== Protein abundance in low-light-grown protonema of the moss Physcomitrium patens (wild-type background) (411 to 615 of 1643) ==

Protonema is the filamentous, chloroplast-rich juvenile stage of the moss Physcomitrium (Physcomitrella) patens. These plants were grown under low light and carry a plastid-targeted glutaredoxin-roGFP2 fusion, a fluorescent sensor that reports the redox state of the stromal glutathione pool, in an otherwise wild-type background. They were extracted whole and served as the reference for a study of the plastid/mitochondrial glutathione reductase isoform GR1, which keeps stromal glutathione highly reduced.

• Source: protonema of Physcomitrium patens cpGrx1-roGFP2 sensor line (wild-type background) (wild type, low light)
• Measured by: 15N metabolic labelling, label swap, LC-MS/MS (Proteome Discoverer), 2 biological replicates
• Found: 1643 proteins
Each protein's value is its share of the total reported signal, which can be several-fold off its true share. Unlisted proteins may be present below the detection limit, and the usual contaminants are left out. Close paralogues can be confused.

• Pp1s88_1V6.2, Phypa_439818 protein sequence for rhamnose synthase [0.028%]
• Pp1s9_141V6.1, Phypa_424416 protein sequence for preprotein subunit [0.028%]
• Pp1s168_84V6.1, Phypa_448120 protein sequence for trans-cinnamate 4-hydroxylase [0.028%]
• Pp1s51_315V6.1, Phypa_433981 protein sequence for magnesium chelatase subunit of protochlorophyllide reductase [0.027%]
• Pp1s120_131V6.4, Phypa_443686 protein sequence for alanine aminotransferase [0.027%]
• Pp1s25_361V6.1, Phypa_428627 protein sequence for uridine 5 - monophosphate synthase [0.027%]
• Pp1s135_34V6.1, Phypa_445128 protein sequence for coatomer alpha [0.027%]
• Pp1s9_317V6.1, Phypa_424547 protein sequence for acylamino-acid-releasing enzyme [0.027%]
• Pp1s9_355V6.1, Phypa_424433 protein sequence for K3K7.19 from Arabidopsis thaliana [0.027%]
• Pp1s372_2V6.1, Phypa_459039 protein sequence for 40s ribosomal protein s23 [0.027%]
• Pp1s347_12V6.1, Phypa_458314 protein sequence for T22C5.13 from Arabidopsis thaliana [0.027%]
• Pp1s15_137V6.1, Phypa_426232 protein sequence for gene abcg17 atp-binding cassette [0.027%]
• Pp1s18_84V6.1, Phypa_426973 protein sequence for cu-zn superoxide dismutase [0.027%]
• Pp1s59_8V6.1, Phypa_435370 protein sequence for 40s ribosomal protein [0.026%, found in 1 of 2]
• Pp1s148_48V6.1, Phypa_446306 [0.026%]
• Pp1s78_205V6.1, Phypa_438464 protein sequence for photosystem i reaction center subunit v [0.026%]
• Pp1s56_219V6.1, Phypa_434897 protein sequence for F9D12.18 from Arabidopsis thaliana [0.026%]
• Pp1s20_14V6.1, Phypa_427402 [0.026%]
• Pp1s355_13V6.1, Phypa_458556 protein sequence for argininosuccinate synthase [0.026%]
• Pp1s419_39V6.1, Phypa_460216 protein sequence for T11I18.7 from Arabidopsis thaliana [0.025%]
• Pp1s38_300V6.1, Phypa_431696 protein sequence for malate glyoxysomal precursor [0.025%]
• Pp1s90_133V6.2, Phypa_440239 protein sequence for pyruvate kinase [0.025%]
• Pp1s106_16V6.2, Phypa_442147 protein sequence for formate dehydrogenase [0.025%]
• Pp1s156_57V6.1, Phypa_447091 protein sequence for pyruvate dehydrogenase e1 component subunit beta [0.025%]
• Pp1s189_34V6.1, Phypa_449729 protein sequence for nad-dependent epimerase dehydratase [0.025%]
• Pp1s271_9V6.1, Phypa_455021 protein sequence for 40s ribosomal protein [0.025%]
• Pp1s44_268V6.1, Phypa_162555 protein sequence for glycoside hydrolase family 77 protein [0.025%]
• Pp1s1_168V6.1, Phypa_422176 protein sequence for triosephosphate isomerase [0.024%]
• Pp1s12_317V6.1, Phypa_425404 protein sequence for carotenoid cleavage dioxygenase 1 [0.024%]
• Pp1s77_67V6.4, Phypa_438307 [0.024%]
• Pp1s74_193V6.2, Phypa_437880 protein sequence for 60s ribosomal protein l18a [0.024%]
• Pp1s117_86V6.1, Phypa_443318 protein sequence for 50s ribosomal protein l3 [0.024%]
• Pp1s45_164V6.1, Phypa_432955 protein sequence for 30s ribosomal protein s5 [0.024%]
• Pp1s29_54V6.2, Phypa_429316 protein sequence for chaperonin containingsubunit 7 [0.024%]
• Pp1s149_289V6.1, Phypa_446387 protein sequence for -like atpase [0.024%]
• Pp1s187_88V6.2, Phypa_449605 protein sequence for gene cpk11 calcium-dependent protein kinase [0.024%]
• Pp1s72_285V6.1, Phypa_437663 protein sequence for lactoylglutathione glyoxalase [0.024%]
• Pp1s26_209V6.2, Phypa_428805 protein sequence for peptidyl-prolyl cis-trans fkbp-type [0.024%]
• Pp1s367_2V6.2, Phypa_458885 protein sequence for T5I5.1 from Arabidopsis thaliana [0.024%]
• Pp1s99_95V6.1, Phypa_441322 protein sequence for lhcsr2 gene for putative putative chlorophyll a-b binding protein LHCSR2 [0.024%]
• Pp1s83_99V6.1, Phypa_439095 protein sequence for plastid-lipid-associated protein 2 [0.023%]
• Pp1s263_70V6.1, Phypa_454612 protein sequence for loc398434 protein [0.023%]
• Pp1s23_273V6.3, Phypa_428156 protein sequence for cbs domain containing expressed [0.023%]
• PhpapaCp068, NP_904231.1 rpl22 ribosomal protein L22 [0.023%]
• Pp1s1_629V6.1, Phypa_422091 protein sequence for chlorophyll a b binding [0.023%]
• Pp1s185_81V6.1, Phypa_449502 protein sequence for non-green plastid inner envelope membrane protein [0.023%]
• Pp1s145_159V6.1, Phypa_446077 protein sequence for pgr5-like a [0.023%]
• Pp1s35_94V6.1, Phypa_430962 protein sequence for dihydrolipoyl dehydrogenase [0.023%]
• Pp1s3_320V6.1, Phypa_422802 protein sequence for atgwd3 carbohydrate kinase catalytic water dikinase [0.023%]
• PhpapaCp015, NP_904178.2 rps18 ribosomal protein S18 [0.023%]
• Pp1s27_305V6.1, Phypa_428863 [0.023%]
• Pp1s130_82V6.1, Phypa_444627 protein sequence for Sterol 24-C-methyltransferase (Delta(24)-sterol C-methyltransferase) from Pneumocystis carinii [0.023%]
• Pp1s33_172V6.1, Phypa_430356 protein sequence for leucyl aminopeptidase-like protein [0.023%]
• Pp1s264_34V6.1, Phypa_454643 protein sequence for proliferation-associated protein 2g4 [0.023%]
• Pp1s7_156V6.1, Phypa_423850 protein sequence for atp citrate lyase b-subunit [0.022%]
• Pp1s54_173V6.1, Phypa_434538 protein sequence for ferric reductase [0.022%]
• Pp1s287_5V6.3, Phypa_455897 [0.022%]
• PhpapaCp061, NP_904224.1 rps11 ribosomal protein S11 [0.022%]
• Pp1s286_52V6.1, Phypa_455816 protein sequence for uv excision repair protein [0.022%]
• Pp1s292_64V6.1, Phypa_456105 protein sequence for aminopeptidase-like protein [0.022%]
• Pp1s211_85V6.4, Phypa_451490 protein sequence for m6 family metalloprotease domain protein [0.022%]
• Pp1s250_10V6.1, Phypa_453992 protein sequence for porin voltage-dependent anion-selective channel protein [0.022%]
• Pp1s306_59V6.2, Phypa_456696 protein sequence for F7A10.5 from Arabidopsis thaliana [0.022%]
• Pp1s118_39V6.1, Phypa_443488 protein sequence for 28 kda ribonucleoprotein [0.022%]
• Pp1s9_292V6.1, Phypa_424619 protein sequence for e3 ubiquitin ligase [0.022%]
• Pp1s307_8V6.2, Phypa_456761 protein sequence for rhamnose synthase [0.022%]
• Pp1s279_72V6.1, Phypa_455429 protein sequence for gene aldh5a succinic semialdehyde dehydrogenase [0.022%]
• Pp1s475_5V6.4, Phypa_461029 protein sequence for minor allergen alt [0.022%]
• Pp1s218_28V6.2, Phypa_451935 protein sequence for inorganic pyrophosphatase [0.022%]
• Pp1s139_105V6.1, Phypa_445547 protein sequence for td and poz domain containing 2 [0.022%]
• Pp1s199_33V6.1, Phypa_450561 protein sequence for isocitrate dehydrogenase (nad+) [0.022%]
• Pp1s199_134V6.1, Phypa_450545 protein sequence for cysteine protease [0.022%]
• Pp1s183_56V6.1, Phypa_449307 protein sequence for heat shock 70 kda protein [0.021%]
• Pp1s570_2V6.1, Phypa_461551 protein sequence for F14J9.5 from Arabidopsis thaliana [0.021%]
• Pp1s292_15V6.5, Phypa_456099 [0.021%]
• Pp1s248_84V6.1, Phypa_453877 protein sequence for nad-dependent epimerase dehydratase [0.021%]
• Pp1s22_400V6.1 from Arabidopsis thaliana [0.021%]
• Pp1s149_154V6.2, Phypa_446490 protein sequence for aminopeptidase n [0.021%]
• Pp1s7_175V6.1, Phypa_423829 protein sequence for bifunctional aminoacyl-trna synthetase [0.021%]
• Pp1s109_70V6.2, Phypa_442411 protein sequence for peptidyl-prolyl isomerase [0.021%]
• Pp1s54_320V6.1, Phypa_434586 protein sequence for glucose-6-phosphate isomerase [0.021%]
• Pp1s76_18V6.1, Phypa_438152 protein sequence for methionine s-methyltransferase [0.021%]
• Pp1s161_120V6.1, Phypa_447551 protein sequence for rvde1 [0.021%]
• Pp1s40_305V6.2, Phypa_431991 protein sequence for 60s ribosomal protein l4 [0.021%]
• Pp1s386_20V6.1, Phypa_459434 protein sequence for eukaryotic translation initiation factor 2 beta subunit [0.02%]
• Pp1s336_22V6.1, Phypa_457929 protein sequence for FCAALL.30 from Arabidopsis thaliana [0.02%]
• Pp1s162_9V6.1, Phypa_447589 protein sequence for cytosolic delta subunit [0.02%]
• Pp1s128_154V6.2, Phypa_444396 protein sequence for atp-dependent clp protease proteolytic subunit [0.02%]
• Pp1s201_6V6.1, Phypa_450717 protein sequence for mitochondrial nad-dependent malate dehydrogenase [0.02%]
• Pp1s138_31V6.1, Phypa_445481 protein sequence for F16B3.16 from Arabidopsis thaliana [0.02%]
• Pp1s351_30V6.1, Phypa_458393 protein sequence for dihydrolipoamide acetyltransferase component of pyruvate [0.02%]
• Pp1s21_105V6.5, Phypa_427775 protein sequence for peroxisomal ascorbate peroxidase [0.02%]
• Pp1s79_110V6.1, Phypa_438569 protein sequence for malate dehydrogenase [0.02%]
• Pp1s411_25V6.2, Phypa_460092 protein sequence for Loh11cr2a from Rattus norvegicus [0.02%]
• Pp1s327_43V6.1, Phypa_457589 protein sequence for 60s ribosomal protein l9 [0.02%]
• Pp1s115_63V6.1, Phypa_443055 protein sequence for 60s ribosomal protein l44 [0.02%]
• Pp1s322_37V6.1, Phypa_457362 protein sequence for inositol -triphosphate 5 6 kinase [0.02%]
• Pp1s111_161V6.1, Phypa_442594 protein sequence for aldehyde dehydrogenase [0.02%]
• Pp1s30_39V6.1, Phypa_429684 protein sequence for family expressed [0.02%]
• Pp1s120_127V6.1, Phypa_443687 protein sequence for transketolase 1 [0.02%]
• Pp1s323_3V6.1, Phypa_457424 protein sequence for 30s ribosomal protein [0.02%]
• Pp1s79_76V6.2, Phypa_438543 protein sequence for nitrate reductase [0.02%]
• Pp1s52_111V6.1, Phypa_434106 protein sequence for eukaryotic translation initiation factor 3 [0.019%]
• Pp1s251_44V6.1, Phypa_454062 protein sequence for ribulose- -bisphosphate carboxylase oxygenase small subunit [0.019%]
• Pp1s338_65V6.1, Phypa_457977 protein sequence for glucose-6-phosphate 1-dehydrogenase [0.019%]
• Pp1s333_20V6.1, Phypa_457751 protein sequence for oxalyl- decarboxylase [0.019%]
• Pp1s152_7V6.1, Phypa_446739 protein sequence for 40s ribosomal protein expressed [0.019%]
• Pp1s29_256V6.1, Phypa_429375 protein sequence for enoyl-acp reductase [0.019%]
• Pp1s7_127V6.3, Phypa_423927 protein sequence for F19P19.28 from Arabidopsis thaliana [0.019%]
• Pp1s43_137V6.1, Phypa_432671 protein sequence for ap-2 complex subunit beta- [0.019%]
• Pp1s164_93V6.1, Phypa_447808 protein sequence for family protein [0.019%]
• Pp1s276_96V6.1, Phypa_455297 protein sequence for coatomer protein gamma-subunit [0.019%]
• Pp1s70_212V6.1, Phypa_437250 protein sequence for at1g64850 f13o11_15 [0.019%]
• Pp1s76_97V6.1, Phypa_438131 protein sequence for enolase [0.019%]
• Pp1s283_20V6.1, Phypa_455704 protein sequence for 60s ribosomal protein [0.019%]
• Pp1s101_82V6.1, Phypa_441561 protein sequence for F6D8.37 from Arabidopsis thaliana [0.019%]
• Pp1s196_68V6.1, Phypa_450285 protein sequence for peptidyl-prolyl cis-trans isomerase [0.019%]
• Pp1s40_304V6.1, Phypa_432118 protein sequence for malonyl- :acp transacylase [0.019%]
• Pp1s79_93V6.1, Phypa_438619 protein sequence for FCAALL.30 from Arabidopsis thaliana [0.019%]
• Pp1s37_33V6.2, Phypa_431297 protein sequence for citrate synthase [0.019%]
• Pp1s29_183V6.1, Phypa_429426 protein sequence for hydantoinase carbamoylase family [0.019%]
• Pp1s372_16V6.1, Phypa_459058 protein sequence for atp synthase gamma chain [0.019%]
• Pp1s434_27V6.1, Phypa_460521 protein sequence for gene lox3 af361893_1bacterial-induced lipoxygenase [0.018%]
• Pp1s243_63V6.1, Phypa_453590 protein sequence for coatomer beta [0.018%]
• Pp1s2_734V6.2, Phypa_422451 protein sequence for nadp-malic enzyme [0.018%]
• Pp1s267_30V6.2, Phypa_454754 protein sequence for heat shock protein [0.018%]
• Pp1s69_203V6.1, Phypa_437068 protein sequence for cytochrome b5 [0.018%]
• Pp1s109_249V6.2, Phypa_442505 protein sequence for conserved hypothetical protein from Cryptococcus neoformans [0.018%]
• Pp1s127_105V6.1, Phypa_444348 protein sequence for T27F4.17 from Arabidopsis thaliana [0.018%]
• Pp1s56_236V6.1, Phypa_434889 protein sequence for contains ESTs AU068787(C50537),AU068788(C50537) from Oryza sativa [0.018%]
• Pp1s343_26V6.1, Phypa_458205 protein sequence for extracellular ca2+ sensing receptor [0.018%]
• Pp1s64_220V6.1, Phypa_436219 protein sequence for alanine aminotransferase [0.018%]
• Pp1s246_119V6.1, Phypa_453808 protein sequence for rna binding protein rp120 [0.018%]
• Pp1s269_14V6.3, Phypa_454874 protein sequence for vacuolar atp synthase subunit [0.018%]
• Pp1s106_46V6.1, Phypa_442113 protein sequence for triosephosphate isomerase [0.018%]
• Pp1s213_9V6.1, Phypa_451631 protein sequence for ornithine carbamoyltransferase [0.018%]
• Pp1s126_81V6.1, Phypa_444245 protein sequence for nad-dependent epimerase dehydratase [0.018%]
• Pp1s207_28V6.1, Phypa_451107 protein sequence for T5I8.3 from Arabidopsis thaliana [0.017%]
• Pp1s316_50V6.1, Phypa_457216 protein sequence for porin voltage-dependent anion-selective channel protein [0.017%]
• Pp1s46_72V6.1, Phypa_433099 protein sequence for 60S ribosomal protein L23A from Fritillaria agrestis [0.017%]
• Pp1s215_51V6.1, Phypa_451717 protein sequence for alpha tubulin 1 [0.017%]
• Pp1s16_27V6.1, Phypa_426495 protein sequence for transmembrane protein 14c [0.017%]
• Pp1s323_82V6.3, Phypa_457403 protein sequence for putative auxin-responsive GH3 protein from Oryza sativa [0.017%]
• Pp1s235_81V6.1, Phypa_453037 protein sequence for cytosolic malate dehydrogenase [0.017%]
• Pp1s223_50V6.1, Phypa_452235 protein sequence for MPE11.6 from Arabidopsis thaliana [0.017%]
• Pp1s133_69V6.1, Phypa_444962 protein sequence for hydroxyphenylpyruvate reductase [0.017%]
• Pp1s106_185V6.1, Phypa_442203 protein sequence for ribose 5-phosphate isomerase [0.017%]
• Pp1s26_26V6.1, Phypa_428835 protein sequence for malate dehydrogenase [0.017%]
• Pp1s85_94V6.1, Phypa_439535 protein sequence for non-green plastid inner envelope membrane protein [0.017%]
• Pp1s58_251V6.1, Phypa_435237 protein sequence for udp-sulfoquinovose synthase [0.017%]
• Pp1s27_81V6.1, Phypa_428979 protein sequence for vitamin-b12 independent methionine 5-methyltetrahydropteroyltriglutamate-homocysteine [0.017%]
• Pp1s73_244V6.3, Phypa_437687 protein sequence for glucose-6-phosphate 1-dehydrogenase [0.017%]
• Pp1s13_127V6.2, Phypa_425478 protein sequence for glutathione reductase [0.017%]
• Pp1s199_145V6.1, Phypa_450594 protein sequence for e1 component [0.017%]
• Pp1s54_148V6.1, Phypa_434609 protein sequence for eukaryotic peptide chain release factor gtp-binding [0.017%]
• Pp1s54_52V6.1, Phypa_434505 protein sequence for pyridoxine biosynthesis protein [0.017%]
• Pp1s298_4V6.1, Phypa_456385 protein sequence for trans-cinnamate 4-hydroxylase [0.017%]
• Pp1s177_28V6.2, Phypa_448918 protein sequence for soluble acid invertase [0.016%]
• Pp1s488_21V6.1, Phypa_461130 protein sequence for hypothetical protein, conserved from Leishmania major [0.016%]
• Pp1s138_75V6.1, Phypa_445444 protein sequence for chalcone isomerase [0.016%]
• Pp1s54_66V6.3, Phypa_434476 protein sequence for glutamate-1-semialdehyde- -aminomutase [0.016%]
• Pp1s405_21V6.1, Phypa_459939 protein sequence for purple acid phosphatase isoform b2 [0.016%]
• Pp1s34_83V6.2, Phypa_430657 protein sequence for lysm domain protein [0.016%]
• Pp1s206_126V6.1, Phypa_451007 protein sequence for glp2 gene for putative germin-like protein GLP2 [0.016%]
• Pp1s184_64V6.1, Phypa_449424 protein sequence for ubiquitin extension protein [0.016%]
• Pp1s446_8V6.1, Phypa_460668 protein sequence for glyoxalase ii [0.016%]
• Pp1s50_50V6.1, Phypa_433795 protein sequence for fructose- -bisphosphate [0.016%]
• Pp1s72_288V6.1, Phypa_437594 protein sequence for F21F14.40 from Arabidopsis thaliana [0.016%]
• Pp1s51_110V6.1, Phypa_433948 protein sequence for poly-binding protein [0.016%]
• Pp1s45_188V6.1, Phypa_432964 protein sequence for 50s ribosomal protein l9 [0.016%]
• Pp1s312_80V6.1, Phypa_457025 protein sequence for translation initiation factor eif-1a [0.016%]
• Pp1s269_11V6.1, Phypa_454918 protein sequence for carrier protein [0.016%]
• Pp1s232_57V6.1, Phypa_452850 protein sequence for F2N1.15 from Arabidopsis thaliana [0.016%]
• Pp1s312_46V6.1, Phypa_457013 protein sequence for ribulose- -bisphosphate carboxylase oxygenase small subunit [0.016%]
• Pp1s129_118V6.3, Phypa_444490 protein sequence for pglct (plastidic glc translocator) carbohydrate transmembrane transporter sugar:hydrogen symporter [0.016%]
• Pp1s39_323V6.1, Phypa_431940 protein sequence for zinc finger [0.015%]
• Pp1s270_77V6.1, Phypa_454949 protein sequence for 40s ribosomal protein s26 [0.015%]
• Pp1s6_183V6.1, Phypa_423612 protein sequence for ribosomal protein l12 [0.015%]
• Pp1s87_131V6.1, Phypa_439693 protein sequence for cell division inhibitor [0.015%]
• Pp1s66_188V6.1, Phypa_436504 protein sequence for adenylosuccinate chloroplast expressed [0.015%]
• Pp1s11_357V6.2, Phypa_425150 protein sequence for phosphoglycerate dehydrogenase [0.015%]
• Pp1s45_191V6.1, Phypa_432945 protein sequence for 60s ribosomal protein l18 [0.015%]
• Pp1s338_47V6.1, Phypa_458019 protein sequence for Unknown mitochondrial protein At2g27730 from Arabidopsis thaliana [0.015%]
• Pp1s126_115V6.2, Phypa_444220 protein sequence for 60s ribosomal protein l6 [0.015%]
• Pp1s156_53V6.1, Phypa_447005 protein sequence for glp4 gene for putative germin-like protein GLP4 [0.015%]
• Pp1s156_111V6.2, Phypa_447031 protein sequence for structural molecule [0.015%]
• Pp1s24_126V6.1, Phypa_428316 protein sequence for ribosomal protein l24 [0.015%]
• Pp1s14_134V6.1, Phypa_426041 protein sequence for chloroplast maltose exporter family [0.015%]
• Pp1s34_11V6.1, Phypa_430529 protein sequence for T20K14.220 from Arabidopsis thaliana [0.015%]
• Pp1s48_255V6.1, Phypa_433540 protein sequence for serine protease-like protein [0.015%]
• Pp1s65_136V6.1, Phypa_436343 protein sequence for eukaryotic translation initiation factor 3 delta subunit [0.015%]
• Pp1s136_98V6.1, Phypa_445161 protein sequence for pollen-specific protein [0.015%]
• Pp1s213_49V6.1, Phypa_451582 protein sequence for early responsive to dehydration protein [0.015%]
• Pp1s94_133V6.1, Phypa_440666 protein sequence for Putative protein At4g01050 from Arabidopsis thaliana [0.015%]
• Pp1s93_48V6.1, Phypa_440539 protein sequence for aldehyde oxidase 1 [0.015%]
• Pp1s41_224V6.1, Phypa_432253 protein sequence for myosin heavy chain from Cryptosporidium hominis [0.015%]
• Pp1s120_90V6.1, Phypa_443603 protein sequence for putative ribosomal protein L26 from Oryza sativa [0.015%]
• Pp1s59_249V6.1, Phypa_435432 protein sequence for pre-mrna-processing protein [0.015%]
• Pp1s78_4V6.1, Phypa_438400 protein sequence for mercapto-pyruvate sulfurtransferase 1 [0.015%]
• Pp1s309_26V6.2, Phypa_456879 protein sequence for F5O8.30 from Arabidopsis thaliana [0.015%]
• Pp1s300_1V6.1, Phypa_456447 protein sequence for chloroplast chaperonin 21 [0.015%]
• Pp1s10_9V6.1, Phypa_424788 protein sequence for androgen induced inhibitor of proliferation [0.015%]
• Pp1s215_36V6.1, Phypa_451761 protein sequence for pectin methylesterase [0.015%]
• Pp1s7_102V6.1, Phypa_423942 protein sequence for F9F8.6 from Arabidopsis thaliana [0.015%]
• Pp1s25_241V6.2, Phypa_428565 protein sequence for ran-binding protein 1 [0.015%]